Title: SRPX, Sushi repeat-containing protein SRPX, Homo sapiens [P78539]

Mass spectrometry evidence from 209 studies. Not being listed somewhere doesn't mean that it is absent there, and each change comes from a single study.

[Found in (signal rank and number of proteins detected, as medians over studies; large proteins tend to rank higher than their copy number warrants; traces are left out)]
  meninges  no. 81 of 3100 (1 study)
  intracranial artery  no. 47 of 420 (1 study)
  midbrain organoids  no. 240 of 6300 (1 study)
  myospheres  no. 180 of 2500 (1 study)
  carotid atherosclerotic plaque  no. 300 of 4400 (1 study)
  arterial media  no. 130 of 670 (1 study)
  3D bone model  no. 320 of 3300 (1 study)
  trigeminal ganglion  no. 310 of 2300 (1 study)
  endothelial colony forming cells  no. 610 of 8300 (1 study)
  cardiac organoids  no. 540 of 5200 (2 studies, 510 to 570)
  iPSC-derived cardioids  no. 510 of 4600 (1 study)
  thoracic aorta  no. 630 of 6800 (1 study)
  dermis  no. 330 of 1800 (2 studies, 150 to 520)
  gastric tumor stroma  no. 330 of 1500 (1 study)
  aortic valve  no. 570 of 3800 (1 study)
  NP/inner annulus fibrosus  no. 300 of 990 (1 study)
  aortic endothelial cells  no. 900 of 8600 (1 study)
  nucleus pulposus  no. 280 of 830 (1 study)
  articular cartilage  no. 640 of 3800 (2 studies, 220 to 1100)
  skull bone marrow  no. 680 of 4300 (1 study)
  liver endothelial cells  no. 970 of 8400 (1 study)
  gastric tumor tissue immune cells  no. 470 of 1600 (1 study)
  adipocytes  no. 640 of 3000 (1 study)
  right atrial appendage  no. 740 of 3900 (1 study)
  heart  no. 720 of 3500 (4 studies, 110 to 2500)
  cardiac endothelial cells  no. 1100 of 8400 (1 study)
  occipital artery  no. 810 of 4200 (1 study)
  temporal artery  no. 820 of 4200 (1 study)
  inner annulus fibrosus  no. 410 of 970 (1 study)
  outer annulus fibrosus  no. 530 of 1500 (1 study)
  cultured adipocytes  no. 1100 of 6000 (1 study)
  placenta barrier model  no. 1200 of 7000 (1 study)
  blood outgrowth endothelial cells  no. 1300 of 8300 (1 study)
  lung endothelial cells  no. 1300 of 8500 (1 study)
  brain endothelial cells  no. 1400 of 8500 (1 study)
  skin  no. 1000 of 4200 (6 studies, 410 to 2000)
  kidney endothelial cells  no. 1500 of 8500 (1 study)
  follicular fluid  no. 500 of 980 (1 study)
  stem cell-derived cardiomyocyte aggregates  no. 1000 of 4000 (1 study)
  olfactory mucosa  no. 960 of 3300 (1 study)
  epiretinal membrane  no. 580 of 1200 (1 study)
  skull  no. 1100 of 4200 (2 studies, 400 to 1900)
  choroid plexus organoids  no. 1400 of 6300 (1 study)
  umbilical vein endothelial cells  no. 1400 of 6200 (2 studies, 950 to 1900)
  foreskin fibroblasts  no. 1300 of 4800 (1 study)
  urinary bladder  no. 1300 of 4600 (1 study)
  breast  no. 1200 of 3900 (4 studies, 350 to 2100)
  amniotic fluid  no. 850 of 1700 (2 studies, 780 to 920)
  coronary artery endothelial cells  no. 1600 of 4700 (3 studies, 310 to 1700)
  cerebrospinal fluid  no. 820 of 1200 (3 studies, 530 to 1000)
  drain fluid  no. 940 of 1500 (1 study)
  ovary  no. 1200 of 2300 (1 study)
  lung  no. 2000 of 5800 (3 studies, 1600 to 5300)
  fibroblastic foci  no. 1400 of 2700 (1 study)
  liver spheroids  no. 2200 of 5900 (1 study)
  epidermis of skin equivalent  no. 1700 of 3700 (1 study)
  internal thoracic artery endothelial cells  no. 1600 of 3000 (1 study)
  iPSC-derived endothelial cells  no. 2400 of 6700 (1 study)
  femoral artery  no. 1800 of 3600 (1 study)
  Huh7 cells (Homo sapiens with Dengue virus)  no. 1300 of 1800 (1 study)
  craniopharyngioma  no. 1800 of 3600 (1 study)
  pancreatic stroma  no. 2300 of 5300 (1 study)
  mitral valve  no. 1700 of 3000 (1 study)
  endothelial cells  no. 2200 of 4300 (1 study)
  pericytes (Homo sapiens with Human immunodeficiency virus 1 with Severe acute respiratory syndrome coronavirus 2)  no. 2800 of 6500 (1 study)
  pericytes (Homo sapiens with Severe acute respiratory syndrome coronavirus 2)  no. 2800 of 6500 (1 study)
  myocardium  no. 2700 of 6000 (1 study)
  iPSC-derived astrocytes  no. 2900 of 6800 (4 studies, 610 to 4300)
  DKFZ-BT66 cells  no. 2700 of 5700 (1 study)
  cardiac fibroblasts  no. 2300 of 3900 (1 study)
  pericytes  no. 3000 of 6500 (1 study)
  diffuse intrinsic pontine glioma cells  no. 2300 of 3800 (1 study)
  cartilage chondrocytes  no. 2100 of 3100 (1 study)
  dermal fibroblasts  no. 3200 of 7100 (2 studies, 3100 to 3200)
  HUVEC  no. 3300 of 7500 (4 studies, 1400 to 5900)
  mesenchymal stem cells  no. 3000 of 6300 (1 study)
  astrocytes  no. 2900 of 5600 (1 study)
  cardiac microtissue  no. 2200 of 3300 (1 study)
  U-87 MG cells  no. 2900 of 5500 (2 studies, 1300 to 4400)
  melanoma  no. 3000 of 6100 (2 studies, 1800 to 4200)
  DKFZ-BT40 cells  no. 2900 of 5600 (1 study)
  induced neurons  no. 3500 of 7800 (2 studies, 2900 to 4100)
  astrocytes (Homo sapiens with Severe acute respiratory syndrome coronavirus 2)  no. 3000 of 5600 (1 study)
  astrocytes (Homo sapiens with Human immunodeficiency virus 1 with Severe acute respiratory syndrome coronavirus 2)  no. 3000 of 5600 (1 study)
  pancreas  no. 3300 of 6400 (1 study)
  cerebral organoids  no. 3700 of 7700 (2 studies, 3300 to 4200)
  gingival fibroblasts (Homo sapiens with Human alphaherpesvirus 1)  no. 3100 of 5200 (1 study)
  valve interstitial cells  no. 3800 of 7600 (1 study)
  N/TERT-1 keratinocytes  no. 3700 of 6900 (1 study)
  articular chondrocytes  no. 3800 of 7200 (1 study)
  lentoid bodies  no. 4200 of 8700 (1 study)
  exocrine pancreas parenchyma  no. 3500 of 5900 (1 study)
  dermal microvascular endothelial cells  no. 3700 of 6500 (1 study)
  metastatic pancreatic ductal adenocarcinoma tumor  no. 3800 of 7000 (1 study)
  fibroblasts (Homo sapiens with Murine respirovirus)  no. 4000 of 7300 (1 study)
  liver  no. 3800 of 6500 (2 studies, 3400 to 4200)
  granulosa cells  no. 3500 of 5700 (1 study)
  organotypic epidermis  no. 3900 of 6700 (1 study)
  fibroblasts  no. 4000 of 7300 (1 study)
  pancreatic tumor  no. 4300 of 8200 (2 studies, 3800 to 4800)
  HFFF-TERT fibroblasts (Homo sapiens with Human betaherpesvirus 5)  no. 4200 of 7800 (1 study)
  induced pluripotent stem cells  no. 4900 of 9600 (2 studies, 4800 to 5000)
  glioma stem cells  no. 4600 of 8500 (2 studies, 3600 to 5700)
  soleus muscle  no. 3900 of 5800 (1 study)
  HFFF-TERT fibroblasts (Homo sapiens with human cytomegalovirus)  no. 4400 of 7300 (1 study)
  kidney  no. 4200 of 6400 (1 study)
  bone marrow mesenchymal stem cells  no. 4400 of 7100 (1 study)
  SUM159PT cells  no. 4500 of 7200 (1 study)
  embryoid bodies  no. 5300 of 9500 (1 study)
  WM239A cells  no. 4900 of 7200 (1 study)
  DAOY cells  no. 4900 of 7000 (1 study)
  A375 cells  no. 5600 of 9000 (1 study)
  EA.hy926 cells  no. 5300 of 7900 (2 studies, 4600 to 6000)
  iPSC-derived dopaminergic neurons  no. 5600 of 8800 (1 study)
  HT-1080 cells  no. 5400 of 8200 (1 study)
  SK-MEL-28 cells  no. 6600 of 11000 (1 study)
  HCT116 cells  no. 6300 of 9000 (1 study)
  colorectal tumor  no. 6700 of 10000 (1 study)
  iPSC-derived cardiomyocytes  no. 7300 of 11000 (1 study)

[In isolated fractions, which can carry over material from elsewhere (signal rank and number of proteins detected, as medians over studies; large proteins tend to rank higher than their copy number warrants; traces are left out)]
  cardiac progenitor cells, extracellular vesicles  no. 36 of 1100 (1 study)
  lung, extracellular matrix  no. 34 of 320 (1 study)
  ASC52telo cells, extracellular vesicles  no. 130 of 3700 (1 study)
  adipose-derived mesenchymal stromal cells, culture medium  no. 170 of 3700 (2 studies, 160 to 180)
  fibroblasts, culture medium  no. 57 of 400 (1 study)
  adipose-derived stem cells, culture medium  no. 76 of 700 (1 study)
  iPSC-derived cardiac fibroblast matrix, decellularized extracellular matrix  no. 280 of 5700 (1 study)
  U251 cells, culture medium  no. 58 of 200 (1 study)
  HS-5 cells, culture medium  no. 180 of 1900 (1 study)
  cerebrospinal fluid, extracellular vesicles  no. 170 of 1300 (1 study)
  iPSC-derived astrocytes, culture medium  no. 260 of 3100 (1 study)
  HEK293T cells, culture medium  no. 210 of 1600 (1 study)
  brain microvascular endothelial cells, extracellular vesicles  no. 250 of 1500 (2 studies, 140 to 360)
  lung, extracellular vesicles  no. 280 of 1800 (1 study)
  keratinocytes, culture medium  no. 280 of 1600 (1 study)
  cancer-associated fibroblasts, culture medium  no. 330 of 2300 (2 studies, 130 to 540)
  hTERT-RPE1 cells, culture medium  no. 160 of 540 (1 study)
  amniotic mesenchymal stem cells, culture medium  no. 220 of 970 (1 study)
  pancreatic stellate cells, culture medium  no. 240 of 1100 (1 study)
  adipocytes, culture medium  no. 330 of 1600 (1 study)
  breast fibroblasts, extracellular vesicles  no. 290 of 1100 (1 study)
  MDA-MB-231 cells, culture medium  no. 460 of 2700 (3 studies, 310 to 840)
  skin, amyloid fibril extract  no. 390 of 1900 (1 study)
  dental pulp stem cells, culture medium  no. 440 of 2300 (1 study)
  mesenchymal stromal cells, extracellular vesicles  no. 440 of 2200 (1 study)
  aorta, anion exchange late peak  no. 380 of 1700 (1 study)
  HBEC34-KT cells, culture medium  no. 380 of 1400 (1 study)
  brain microvessels, microvessels  no. 430 of 1600 (1 study)
  HCT116 cells, culture medium  no. 570 of 2500 (1 study)
  lung cancer cell lines, culture medium  no. 770 of 4100 (1 study)
  myotubes, culture medium  no. 640 of 2500 (1 study)
  colorectal cancer cell lines, culture medium  no. 1000 of 4100 (1 study)
  engineered vascular tissue, ECM-enriched extract (guanidine)  no. 1500 of 7800 (1 study)
  metastatic melanoma tissue, extracellular vesicles  no. 1500 of 6000 (1 study)

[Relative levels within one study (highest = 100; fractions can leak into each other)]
  skin cancer cell lines 100, thyroid cancer cells 71, central nervous system cancer cell lines 57, bone cancer cell lines 38, down to kidney cancer cell lines 16
  HCC1569 cells 100, HCC1954 cells 16, HCC1937 cells 16, SK-BR-3 cells 15, down to LCC2 cells 12
  cancer-associated fibroblasts culture medium 100, lung cancer cell lines culture medium 46, colorectal cancer cell lines culture medium 39, pancreatic cancer cell lines culture medium 36
  gastric tumor stroma 100, gastric tumor tissue immune cells 37
  fractions of aorta: anion exchange late peak 100, anion exchange early peak 30, whole extract 29
  fractions of aorta: anion exchange late peak 100, heparin cation exchange peak 66, whole extract 31
  fractions of MDA-MB-231 cells: small extracellular vesicles 100, large extracellular vesicles 34, motile vesicles 13, blebbisomes 7

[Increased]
  A922500 (DGAT1 inhibitor, 72 h) vs untreated — human A375 melanoma cells — 1.5× (n=3)
  osteogenic induction for 14 days vs growth medium (day 0), mock control cells — human ASC/TERT1 adipose-derived mesenchymal stem cells carrying an empty vector — 58× (n=3)
  adipogenic differentiation (14 days) vs undifferentiated — human bone marrow-derived mesenchymal stromal cells expanded in culture — 4.3× (n=5)
  active MSC-EV preparations vs platelet lysate EV control — extracellular vesicles from conditioned medium of human bone marrow mesenchymal stromal cells vs extracellular vesicles prepared from unconditioned platelet lysate-supplemented culture medium — 31× (n=3)
  conversion into adipocyte-like cells vs non-converted fibroblasts — normal human dermal fibroblasts cultured in vitro — 22× (n=6)
  rosiglitazone vs solvent control — adipocytes differentiated in culture from stromal vascular fraction cells of human subcutaneous adipose tissue — 2× (n=7)
  embryoid body differentiation vs undifferentiated stem cells — embryoid bodies differentiated from human H9 embryonic stem cells vs human H9 embryonic stem cells — 1.6× (n=3)
  HSV-1 infection 72 h vs 0 h — human gingival fibroblasts cultured in vitro — 1.6× (n=3)
  YRDC knockdown vs control knockdown, both in high threonine medium — human GSC456 glioblastoma stem cells — 1.6× (n=4)
  MG132 (from 2 h after infection) vs no MG132, in vaccinia virus infection at 12 h — human HFFF-TERT fibroblasts — 1.3× (n=3)
  RSL3 vs vehicle (DMSO) — human HT-1080 fibrosarcoma cells — 1.5× (n=3)
  replicative senescent vs proliferative — NP-40-insoluble fraction of human IMR90 lung fibroblasts — 2× (n=4)
  replicative senescent vs proliferative, both ATP-supplemented — NP-40-insoluble fraction of human IMR90 lung fibroblasts — 2.3× (n=4)
  replicative senescent vs proliferative — total lysate of human IMR90 lung fibroblasts — 2.3× (n=4)
  DMAG-17 (3 days) vs untreated — proliferative early-passage human IMR90 lung fibroblasts — 1.5× (n=3)
  hydrogen peroxide (2 h, lysed 24 h later) vs untreated — proliferative early-passage human IMR90 lung fibroblasts — 1.6× (n=3)
  replicative senescence vs proliferative cells — human IMR90 lung fibroblasts — 1.7× (n=4)
  replicative senescence vs proliferative — human IMR90 lung fibroblasts — 1.7× (n=4)
  Ngn2-induced neurons (18 days) vs hiPSCs — human hiPSC-derived Ngn2-induced neurons vs human hiPSCs — 65× (n=2)
  day 14 of neuronal induction vs undifferentiated iPSCs — human iPSC-derived cells carrying doxycycline-inducible NGN2, cultured feeder-free — quantified only in Day 14 neurons (n=3)
  day 60 vs day 5 of maturation, wild type — human iPSC-derived cardiomyocytes — 450× (n=3)
  iPSC-derived endothelial cells (day 21) vs undifferentiated iPSCs — human iPSC-derived endothelial cells vs human induced pluripotent stem cells — quantified only in iEC (n=3)
  day 17 of differentiation vs day 0 — human induced pluripotent stem cells differentiated into keratinocytes in culture — 1.8× (n=5)
  day 4 of differentiation vs day 0 iPSCs — human Ff-I01 iPSCs differentiated into hepatocyte-like cells in 2D culture — 9.1× (n=2)
  day 7 of differentiation vs day 0 iPSCs — human Ff-I01 iPSCs differentiated into hepatocyte-like cells in 2D culture — 12× (n=3)
  day 9 of differentiation vs day 0 iPSCs — human Ff-I01 iPSCs differentiated into hepatocyte-like cells in 2D culture — 17× (n=3)
  day 11 of differentiation vs day 0 iPSCs — human Ff-I01 iPSCs differentiated into hepatocyte-like cells in 2D culture — 8.5× (n=3)
  day 13 of differentiation vs day 0 iPSCs — human Ff-I01 iPSCs differentiated into hepatocyte-like cells in 2D culture — 2.8× (n=3)
  pitavastatin (24 h) vs DMSO, in BRAF-inhibitor resistant cells — human K029A melanoma cells — 3.6× (n=3)
  pitavastatin (24 h) vs DMSO, in LacZ-expressing cells — chronically BRAF-inhibitor adapted human K029A melanoma cells — 1.6× (n=3)
  TGF-β1 vs untreated — conditioned medium of human LX-2 hepatic stellate cell line — 1.7× (n=4)
  day 2 vs day 0 of adipogenic induction, no inhibitor — human mesenchymal stem cells during induced adipogenic differentiation — 3.3× (n=3)
  HPV8-E7 wild type vs empty vector — culture supernatant of human N/TERT keratinocytes grown on fibronectin — 1.6× (n=6)
  JNJ-64619178 plus indisulam (96 h) vs DMSO — human PSN1 pancreatic cancer cells — 1.8× (n=8)
  day 8 vs day 0 of neuronal induction, 3D culture — human ReNcell neural stem cells differentiated into neurons — 1.7× (n=2)
  day 18 vs day 0 of neuronal induction, 3D culture — human ReNcell neural stem cells differentiated into neurons — 2.4× (n=2)
  10 µM TBBPA vs DMSO (8 days) — in vitro differentiated human SGBS adipocytes — 2.1× (n=4)
  CDS2 knockout vs control sgRNA — human SK-MEL-2 melanoma cells — 4.1× (n=4)
  osteoblastic vs osteolytic prostate cancer bone metastasis — decalcified lumbar vertebral cancellous bone from human cadavers — 2.3× (n=14)
  aging vs control — human WI-38 fibroblast cells — 2.1×

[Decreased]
  riboflavin-deficient vs 1 µM riboflavin medium, 144 h — human A375 melanoma cells — 3× (n=5)
  adrenocortical tumour vs normal adrenal tissue — adrenal gland tissue from children — 2.9× (n=32)
  about 26 weeks vs about 20 weeks of gestation — albumin-depleted amniotic fluid from pregnant women — 2.2× (n=7)
  about 31-33 weeks vs about 20 weeks of gestation — albumin-depleted amniotic fluid from pregnant women — 2.4× (n=7)
  term vs second trimester gestation — extracellular vesicles isolated from human amniotic fluid — 8.2× (n=6)
  CHIR99021 vs untreated — concentrated conditioned medium of human bone marrow-derived multipotent stromal cells cultured in serum-free medium — 1.5× (n=4)
  CHIR99021 plus IFN-gamma vs untreated — concentrated conditioned medium of human bone marrow-derived multipotent stromal cells cultured in serum-free medium — 1.7× (n=4)
  colon tumour vs non-tumour mucosa — extracellular vesicles isolated from the interstitium of human colon tissue — 3.8× (n=10)
  1% O2 vs 20% O2 for 7 days — primary human coronary artery endothelial cells cultured for 7 days — 2.3× (n=5)
  wild-type anastellin (30 µM, 24 h) vs untreated — conditioned basal media from primary human coronary artery smooth muscle cells — quantified only in control (n=3)
  L37AY40A mutant anastellin (30 µM, 24 h) vs untreated — conditioned basal media from primary human coronary artery smooth muscle cells — quantified only in control (n=3)
  embryoid body differentiation vs undifferentiated stem cells — embryoid bodies differentiated from human HS980 embryonic stem cells vs human HS980 embryonic stem cells — 1.4× (n=3)
  Inflachromene (5 days) vs untreated — proliferative early-passage human IMR90 lung fibroblasts — 1.5× (n=3)
  ATG12 knockout vs wild type — day-12 induced neurons derived from human H9 embryonic stem cells — 1.5× (n=3)
  iPSC 201B7 vs parental dermal fibroblasts — human induced pluripotent stem cells 201B7 vs human dermal fibroblasts HDF1388 in culture — 1.9× (n=3)
  chronic BRAF-inhibitor resistant vs parental, both DMSO-treated — human K029A melanoma cells — 1.5× (n=3)
  pitavastatin plus GGPP vs pitavastatin alone, in BRAF-inhibitor resistant cells — human K029A melanoma cells — 3.7× (n=3)
  liver metastasis vs normal adjacent colon mucosa — liver tissue of patients with metastatic colorectal cancer vs colon tissue of patients with metastatic colorectal cancer — 10× (n=4)
  large cell carcinoma vs adenocarcinoma — early-stage non-small cell lung cancer tumours — 1.4× (n=22)
  large cell neuroendocrine carcinoma vs adenocarcinoma — early-stage non-small cell lung cancer tumours — 1.5× (n=10)
  palbociclib (7 days) vs DMSO — serum-free culture medium of human MDA-MB-231 breast cancer cells — 1.6× (n=3)
  12 h after enzymatic dissociation vs undissociated monolayer — human induced pluripotent stem cell-derived retinal pigment epithelium monolayers — 3× (n=3)
  48 h after enzymatic dissociation vs undissociated monolayer — human induced pluripotent stem cell-derived retinal pigment epithelium monolayers — 1.9× (n=3)
  2% DMSO vs N2B27 medium without DMSO — human naive pluripotent stem cells differentiated in 2D culture toward trophectoderm — 1.6×
  laminar shear stress vs static — human umbilical vein endothelial cells (HUVEC) cultured under flow or static conditions — 2.6× (n=4)
  oscillatory shear stress vs static — human umbilical vein endothelial cells (HUVEC) cultured under flow or static conditions — 1.6× (n=4)
  reconditioning with whole blood vs decellularized — tissue-engineered human veins — 1.4× (n=15)
  GRASP55 knockout vs wild type — secreted proteins in culture medium of human WI-26 fibroblasts — 2× (n=4)

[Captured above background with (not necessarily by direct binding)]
  AHA-labeled newly synthesized protein enrichment vs methionine-only negative control, both untreated — newly synthesized proteins enriched by click chemistry from culture medium of human A375 melanoma cells — 4.5× (n=4)
  nanoparticle set A enrichment vs no nanoparticles — human cerebrospinal fluid peptides in the flow-through of mixed-mode anion exchange glycopeptide enrichment — 15× (n=2)
  nanoparticle set B enrichment vs no nanoparticles — human cerebrospinal fluid peptides in the flow-through of mixed-mode anion exchange glycopeptide enrichment — 4.4× (n=2)
  BirA*-KRasG12V pull-down vs BirA* alone, cells on plastic dishes — streptavidin pull-downs from a human pancreatic cell line (KP4, Suit-2 or h6c7) expressing BirA* constructs — quantified only in KRas plastic (n=3)

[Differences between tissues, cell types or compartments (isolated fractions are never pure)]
  anion exchange late peak vs protein extract — guanidine-HCl extracts of thoracic aortic aneurysm tissue from patients — 3.3× higher (n=4)
  anion exchange late peak vs early peak — guanidine-HCl extracts of thoracic aortic aneurysm tissue from patients — 3.2× higher (n=3)
  CAF secretome vs colorectal cancer cell secretome — Homo sapiens culture medium — 1.8× higher (n=9)
  P1 subpopulation vs unfractionated bulk sEVs — Homo sapiens cardiac progenitor cells extracellular vesicles — 3.2× lower (n=4)
  P2 subpopulation vs unfractionated bulk sEVs — Homo sapiens cardiac progenitor cells extracellular vesicles — 2× lower (n=4)
  P3 subpopulation vs unfractionated bulk sEVs — Homo sapiens cardiac progenitor cells extracellular vesicles — 1.8× lower (n=4)
  extracellular vesicles vs input CSF — Homo sapiens cerebrospinal fluid — 140× higher (n=2, technical repeats)
  tumor cell regions vs cancer-associated fibroblast regions — Homo sapiens — quantified only in CAFs (n=3)
  blood vessels vs alveoli — laser-microdissected formalin-fixed paraffin-embedded lung sections from people with idiopathic pulmonary fibrosis — 8.6× higher (n=3)
  MoVes vs small EVs — extracellular vesicles from human MDA-MB-231 breast cancer cells — 7.4× lower (n=3)
  stroma vs tumor epithelium — Homo sapiens — quantified only in stroma (n=15)